Title: Acinetobacter baumannii cyoA, Ubiquinol oxidase subunit 2

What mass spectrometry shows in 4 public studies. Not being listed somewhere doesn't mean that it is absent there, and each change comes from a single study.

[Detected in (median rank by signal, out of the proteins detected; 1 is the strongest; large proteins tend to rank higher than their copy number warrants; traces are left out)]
* cultured cells [no. 190 of 1800 (3 studies, 150 to 290)]

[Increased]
* cultured Acinetobacter baumannii multi-drug resistant environmental strain AB472 cells grown in LB broth | lyophilized vs flash-frozen cell pellets before bead-beating | 2-fold (n=5)

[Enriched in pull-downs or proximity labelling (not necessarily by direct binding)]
* Acinetobacter baumannii ATCC 17978 cultures, streptavidin pull-downs after photoaffinity labelling | 1x MIC photoaffinity probe with UV vs DMSO control without probe | 11-fold (n=4)
* Acinetobacter baumannii ATCC 17978 cultures, streptavidin pull-downs after photoaffinity labelling | 1x MIC photoaffinity probe with UV vs the same probe without UV | 12-fold (n=4)